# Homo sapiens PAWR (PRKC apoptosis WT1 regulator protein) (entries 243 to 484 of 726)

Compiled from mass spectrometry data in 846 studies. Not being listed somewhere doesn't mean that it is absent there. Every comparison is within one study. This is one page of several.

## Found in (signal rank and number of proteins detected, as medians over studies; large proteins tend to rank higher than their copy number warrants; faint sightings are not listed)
  A549 cells (Homo sapiens with Influenza A virus)	#2500 of 7100 (4 studies, 1800 to 2800)
  SCC-25 cells	#1700 of 3300 (1 study)
  SCC13 cells	#2000 of 4400 (1 study)
  LS180 cells	#3100 of 11000 (1 study)
  breast	#2400 of 6600 (2 studies, 2300 to 2600)
  cancer-associated fibroblasts	#2500 of 6700 (2 studies, 1500 to 3400)
  HK-2 cells (Homo sapiens with Severe acute respiratory syndrome coronavirus 2)	#2000 of 4300 (1 study)
  liver metastasis	#2500 of 7000 (1 study)
  blastocyst	#2300 of 5800 (1 study)
  RKO cells	#2300 of 5600 (6 studies, 1500 to 4000)
  HFFF-TERT fibroblasts	#2500 of 6900 (2 studies, 1600 to 3500)
  SGBS preadipocytes	#1600 of 2600 (1 study)
  SU-DIPGXIII cells	#1600 of 2600 (1 study)
  iPSC-derived endothelial cells	#2500 of 6700 (1 study)
  HFFF-TERT fibroblasts (Homo sapiens with Vaccinia virus)	#2600 of 6900 (2 studies, 1600 to 3500)
  Hs 578T cells	#2300 of 5600 (2 studies, 1800 to 2900)
  H1688 cells	#1400 of 2200 (1 study)
  N/TERT keratinocytes	#2100 of 4700 (1 study)
  HEK293 cells	#2500 of 6500 (40 studies, middle half 2100 to 3100)
  MCF10A cells	#2300 of 5600 (9 studies, middle half 1600 to 2700)
  lung tumor	#2500 of 6600 (3 studies, 1900 to 2900)
  1BR3-hTERT cells	#2700 of 7400 (1 study)
  metastatic pancreatic ductal adenocarcinoma tumor	#2600 of 7000 (1 study)
  Ishikawa cells	#2300 of 5400 (2 studies, 1700 to 2900)
  fibroblasts (Homo sapiens with human cytomegalovirus)	#2600 of 6600 (1 study)
  HFFF2 cells	#2600 of 6700 (1 study)
  HCT-15 cells	#2400 of 5900 (2 studies, 1200 to 3700)
  SU.86.86 cells	#2800 of 7900 (1 study)
  1321N1 cells	#3300 of 11000 (1 study)
  MRC-5 cells	#2200 of 4700 (2 studies, 2000 to 2300)
  LM2 cells	#2700 of 7400 (1 study)
  SNU-C5 cells	#2800 of 8000 (1 study)
  ECRF24 cells	#1800 of 3300 (1 study)
  SNU-C5 cells (Homo sapiens with Escherichia coli)	#3000 of 9100 (1 study)
  HPAF-II cells	#1700 of 2700 (3 studies, 1200 to 2500)
  BT-474 cells	#2400 of 5800 (4 studies, 1200 to 2600)
  brain microvascular endothelial cells	#2200 of 4900 (5 studies, 1300 to 2800)
  gastric cancer cell lines	#2800 of 7500 (1 study)
  HEK293A cells	#2100 of 4400 (1 study)
  NCI-H1568 cells	#2700 of 7200 (1 study)
  LM3 cells	#2300 of 5300 (1 study)
  prostate	#1600 of 2500 (3 studies, 1400 to 3400)
  Huh7 xenograft tumor (Homo sapiens with Mus musculus)	#2100 of 4400 (1 study)
  HSC-6 cells	#1800 of 3200 (1 study)
  lung adenocarcinoma cells	#2800 of 7100 (2 studies, 2600 to 2900)
  epithelial cells	#1700 of 2900 (1 study)
  low-grade serous ovarian carcinoma cell lines	#2400 of 5500 (1 study)
  lung	#2000 of 3900 (8 studies, middle half 1500 to 2600)
  JHOC-5 cells	#2700 of 6900 (2 studies, 2600 to 2900)
  MEL202 R625G-DEG cells	#2900 of 7900 (1 study)
  alveolar type 2 epithelial cells	#1700 of 2600 (1 study)
  TT cells	#3000 of 8100 (1 study)
  breast cell lines	#1600 of 2300 (1 study)
  esophagus	#2500 of 5900 (2 studies, 2400 to 2700)
  HGEK-16 gingival keratinocytes (Homo sapiens with Aggregatibacter aphrophilus)	#1900 of 3300 (1 study)
  HGEK-16 gingival keratinocytes (Homo sapiens with Aggregatibacter actinomycetemcomitans)	#1900 of 3300 (1 study)
  paraganglioma	#2000 of 3500 (1 study)
  skin	#2200 of 4300 (4 studies, 1000 to 2400)
  OV81.2 cells	#2800 of 7200 (1 study)
  HGEK-16 gingival keratinocytes (Homo sapiens with Aggregatibacter aphrophilus with Aggregatibacter actinomycetemcomitans)	#1900 of 3300 (1 study)
  adrenal gland	#2800 of 6900 (2 studies, 2200 to 3300)
  HCT116 cells	#2500 of 5800 (27 studies, middle half 2100 to 3100)
  SF188 cells	#1800 of 2800 (1 study)
  placental villi (Homo sapiens with Zika virus)	#1900 of 3200 (1 study)
  AMO-1 cells	#2500 of 5300 (1 study)
  WM-266-4 cells	#1700 of 2500 (1 study)
  blood platelets	#2100 of 3700 (2 studies, 1700 to 2500)
  pancreatic tumor epithelium	#1900 of 3200 (1 study)
  differentiated neurons	#1900 of 3200 (1 study)
  HD-MB03 cells	#2200 of 4300 (2 studies, 2100 to 2400)
  aortic valve	#2100 of 3800 (1 study)
  Ramos cells	#2600 of 5500 (4 studies, 1800 to 4400)
  SEM cells	#3100 of 8100 (1 study)
  placental villi	#2000 of 3200 (1 study)
  testis	#2600 of 5700 (1 study)
  colorectal tumor	#2900 of 7000 (2 studies, 2500 to 3300)
  HMy2.C1R cells	#3000 of 7700 (1 study)
  HEK293T cells	#2600 of 5600 (32 studies, middle half 2100 to 3000)
  left atrium	#2500 of 5300 (1 study)
  HepG2 cells	#2800 of 6700 (17 studies, middle half 2000 to 3200)
  Huh-7 Lunet cells	#1800 of 2700 (1 study)
  SK-HEP-1 cells	#2100 of 3600 (1 study)
  HGEK-16 gingival keratinocytes	#1900 of 3100 (1 study)
  organotypic epidermis	#2900 of 6700 (1 study)
  transplanted colon organoids	#2400 of 4700 (1 study)
  KM12SM cells	#2900 of 6700 (1 study)
  143B cells	#2400 of 4500 (1 study)
  U2OS cells	#2800 of 6400 (9 studies, middle half 2300 to 3200)
  ovarian tumor	#3000 of 7300 (3 studies, 2500 to 4500)
  pancreatic neuroendocrine neoplasm	#3000 of 7000 (1 study)
  HFFF-TERT fibroblasts (Homo sapiens with human cytomegalovirus)	#2700 of 5800 (1 study)
  A375R cells	#2700 of 5600 (1 study)
  mitral valve	#1900 of 3000 (1 study)
  SUM159PT cells	#2700 of 5600 (5 studies, 2000 to 3400)
  ileum	#2100 of 3500 (1 study)
  OCI-Ly1 cells	#3200 of 7900 (1 study)
  ovarian clear cell carcinoma cells	#2800 of 6100 (1 study)
  KM12C cells	#3000 of 6800 (1 study)
  BxPC-3 cells	#2100 of 3400 (2 studies)
  glioblastoma cells	#3400 of 8700 (2 studies, 2000 to 4800)
  T47D cells	#2700 of 5600 (5 studies, 1800 to 3700)
  SW1463 cells	#3400 of 8600 (1 study)
  platelets	#2200 of 3500 (3 studies, 2000 to 2300)
  A375 cells	#2800 of 6100 (11 studies, middle half 2000 to 3200)
  colon mucosa	#2500 of 4600 (2 studies, 2200 to 2800)
  DU145 cells	#2900 of 6200 (2 studies, 2600 to 3200)
  pericytes (Homo sapiens with Severe acute respiratory syndrome coronavirus 2)	#3000 of 6500 (1 study)
  colon	#2400 of 4400 (3 studies, 1800 to 3000)
  ERα-CALUX cells	#2500 of 4700 (1 study)
  NCI-H1650 cells	#2100 of 3300 (1 study)
  LS1034 cells	#3300 of 7900 (1 study)
  spleen	#2100 of 3200 (1 study)
  A431/CCKBR cells	#2200 of 3500 (1 study)
  oral squamous cell carcinoma	#2500 of 4600 (1 study)
  DLD-1 cells	#2400 of 4200 (8 studies, middle half 1600 to 2600)
  OVCAR-3 cells	#3400 of 8700 (2 studies, 2700 to 4100)
  EGI-1 cells	#2800 of 5800 (1 study)
  cerebral organoids	#2900 of 6100 (5 studies, 1400 to 4300)
  imBMEP-A cells	#2200 of 3500 (1 study)
  kidney tubules	#2700 of 5000 (1 study)
  WPMY-1 cells	#2100 of 3100 (1 study)
  HaCaT cells (Homo sapiens with Human alphaherpesvirus 1)	#2900 of 5800 (1 study)
  cardiac organoids	#3100 of 6600 (1 study)
  MIA PaCa-2 cells	#3000 of 6100 (5 studies, 660 to 4400)
  pericytes (Homo sapiens with Human immunodeficiency virus 1 with Severe acute respiratory syndrome coronavirus 2)	#3100 of 6500 (1 study)
  SW48 cells	#2200 of 3400 (1 study)
  LUHMES cells	#2700 of 4700 (2 studies, 2100 to 3200)
  BT-20 cells	#3500 of 8100 (1 study)
  PEO1 cells	#3100 of 6300 (1 study)
  urothelial tumor cells	#2400 of 3700 (1 study)
  hepatic progenitor cells	#2300 of 3400 (1 study)
  COR-L24 cells	#3600 of 8500 (1 study)
  AsPC-1 cells	#3200 of 6700 (1 study)
  Tig120 fibroblasts	#2300 of 3500 (1 study)
  OE33 cells	#2700 of 4600 (2 studies, 1700 to 3600)
  OE19 cells	#2300 of 3200 (1 study)
  kidney cortex	#2700 of 4600 (2 studies, 1900 to 3500)
  breast tumor	#2500 of 4000 (2 studies, 1900 to 3200)
  prostate cancer organoids	#3400 of 7100 (1 study)
  KYSE-270 cells	#3600 of 8300 (1 study)
  KM12 cells	#3000 of 5500 (2 studies, 2500 to 3500)
  thyroid gland	#2500 of 4000 (1 study)
  epidermis of skin equivalent	#2400 of 3700 (1 study)
  HT-29 cells	#3500 of 7500 (5 studies, 1900 to 4200)
  gingival fibroblasts (Homo sapiens with Human alphaherpesvirus 1)	#2900 of 5200 (1 study)
  KBM-7 cells	#3500 of 7500 (1 study)
  LNCaP AI cells	#3300 of 6700 (1 study)
  primary hepatocytes	#3000 of 5400 (2 studies, 2700 to 3300)
  mammary xenograft tumor (Homo sapiens with Mus musculus)	#3700 of 8100 (1 study)
  exocrine pancreas parenchyma	#3200 of 5900 (1 study)
  MDA-MB-468 cells	#3400 of 6700 (3 studies, 3100 to 3400)
  iPSC-derived astrocytes (Homo sapiens with JC polyomavirus)	#3600 of 7600 (1 study)
  HepAD38 cells	#2700 of 4400 (1 study)
  tonsil	#2900 of 5000 (1 study)
  jejunal enterocytes	#3300 of 6200 (1 study)
  SK-MEL-28 cells	#4300 of 11000 (1 study)
  bone marrow mesenchymal stem cells	#3100 of 5500 (2 studies, 1700 to 4500)
  CuFi-5 cells	#2500 of 3700 (1 study)
  jejunal enteroids	#3400 of 6700 (1 study)
  NCI-H929 cells	#3900 of 8500 (1 study)
  OECM-1 cells	#3400 of 6700 (1 study)
  liver	#2900 of 4800 (10 studies, middle half 2700 to 3200)
  right atrium	#3100 of 5200 (2 studies, 3000 to 3100)
  HFFF-TERT fibroblasts (Homo sapiens with Human betaherpesvirus 5)	#3500 of 7000 (2 studies, 3200 to 3800)
  osteoblasts	#3600 of 7100 (1 study)
  cancer cell lines	#3500 of 6900 (2 studies, 2800 to 4300)
  Huh7 cells (Homo sapiens with MERS coronavirus)	#3500 of 6900 (1 study)
  iPSC-derived neurons	#3200 of 5700 (2 studies, 2100 to 4400)
  BT-549 cells	#3600 of 7000 (3 studies, 1700 to 3700)
  JJN-3 cells	#3900 of 8400 (1 study)
  SK-MEL-2 cells	#3500 of 6600 (1 study)
  LNCaP cells	#3400 of 6100 (4 studies, 1600 to 3600)
  GP2d cells	#3400 of 6200 (1 study)
  U-87 MG cells	#3700 of 7400 (1 study)
  K029A cells	#3500 of 6600 (1 study)
  NIH:OVCAR-3 cells	#3000 of 4900 (1 study)
  stem cell-derived cardiomyocyte aggregates	#2700 of 4000 (1 study)
  osteosarcoma cells	#3700 of 7100 (1 study)
  MM.1S cells	#3200 of 5400 (7 studies, 1500 to 4200)
  mobilized peripheral blood CD34+ cells	#4000 of 8300 (1 study)
  giant cell tumor of bone cells	#3700 of 7000 (1 study)
  ovarian carcinoma	#3000 of 4400 (1 study)
  HFF-1 cells (Homo sapiens with Human betaherpesvirus 5)	#3200 of 5100 (1 study)
  pericytes	#3600 of 6500 (1 study)
  OVSAHO cells	#3200 of 5000 (1 study)
  lymphoma cell lines	#4300 of 9100 (1 study)
  CaOV3 cells	#3200 of 5000 (1 study)
  induced neurons	#3700 of 6500 (2 studies, 1200 to 6200)
  DAOY cells	#3500 of 5900 (2 studies, 2400 to 4700)
  hepatocytes	#3100 of 4500 (1 study)
  MelJuSo cells	#3300 of 5000 (2 studies, 2400 to 4200)
  IGROV1 cells	#3400 of 5200 (1 study)
  intestinal organoid monolayers (Homo sapiens with microbial community)	#3800 of 6300 (1 study)
  left ventricle	#3500 of 5600 (2 studies, 3200 to 3900)
  melanoma	#4100 of 7400 (2 studies, 3600 to 4600)
  iPSC-derived myoblasts	#3600 of 5700 (1 study)
  germinal vesicle oocytes	#3700 of 6000 (1 study)
  Jurkat cells	#4300 of 7700 (5 studies, 2000 to 4700)
  colorectal cancer organoids	#3800 of 6200 (3 studies, 1600 to 4100)
  Capan-2 cells	#3400 of 4900 (1 study)
  urothelial cells	#4200 of 7500 (1 study)
  fibroblasts (Homo sapiens with Human betaherpesvirus 5)	#4000 of 6900 (1 study)
  iPSC-derived cardiac cells	#4000 of 6800 (1 study)
  anterior lens capsule	#3600 of 5500 (1 study)
  iPSC-derived midbrain dopaminergic neurons	#4000 of 6800 (2 studies, 3900 to 4100)
  UM-UC-3 cells	#3500 of 5200 (1 study)
  peripheral blood mononuclear cells	#3900 of 6500 (2 studies, 3600 to 4300)
  jejunal mucosa	#3900 of 6400 (1 study)
  N/TERT-1 keratinocytes	#4100 of 6900 (1 study)
  THP-1 cells	#4100 of 7100 (1 study)
  differentiated neural progenitor cells	#3800 of 5900 (1 study)
  iPSC-derived neural cells	#4500 of 8300 (1 study)
  cervical squamous cell carcinoma cells	#4000 of 6300 (1 study)
  granulosa cells	#3800 of 5700 (1 study)
  pancreas	#4000 of 6300 (2 studies)
  urothelial cells (Homo sapiens with BK polyomavirus)	#4400 of 7500 (1 study)
  MEG-01 cells	#4300 of 7300 (2 studies, 3700 to 5000)
  myocardium	#3900 of 6000 (1 study)
  MD55A3 cells	#4500 of 7700 (1 study)
  WM239A cells	#4300 of 7200 (1 study)
  iPSC-derived midbrain progenitor cells	#4200 of 6700 (1 study)
  HFFF2 cells (Homo sapiens with Human betaherpesvirus 5)	#4200 of 6800 (1 study)
  DKFZ-BT66 cells	#3900 of 5700 (1 study)
  liver spheroids	#4000 of 5900 (1 study)
  renal proximal tubular epithelial cells (Homo sapiens with BK polyomavirus)	#4500 of 7500 (1 study)
  choroid plexus organoids	#4200 of 6300 (1 study)
  CD34+ hematopoietic stem/progenitor cells	#4400 of 7000 (1 study)
  renal proximal tubular epithelial cells	#4600 of 7500 (1 study)
  Huh7 cells (Homo sapiens with SARS coronavirus)	#4300 of 6500 (1 study)
  IMR-90 cells	#4700 of 7500 (1 study)
  cultured cancer cells	#4900 of 8300 (1 study)
  liver sinusoidal endothelial cells	#4500 of 6800 (1 study)
  enteroids	#4400 of 6300 (1 study)
  placenta barrier model	#4700 of 7200 (1 study)
  patient-derived tumoroids	#4500 of 6600 (1 study)
  medulloblastoma	#4700 of 7200 (1 study)
  MV4-11 cells	#4800 of 7400 (1 study)
  BLM cells	#5200 of 7700 (1 study)

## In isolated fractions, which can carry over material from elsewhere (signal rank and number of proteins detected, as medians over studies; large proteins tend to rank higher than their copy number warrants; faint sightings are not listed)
  UL3 cells, acid-soluble proteins	#95 of 340 (1 study)
  MDA-MB-231 cells, nucleus	#430 of 4600 (1 study)
  aorta, heparin cation exchange peak	#290 of 1900 (1 study)
  BEAS-2B cells, nucleus	#440 of 3600 (1 study)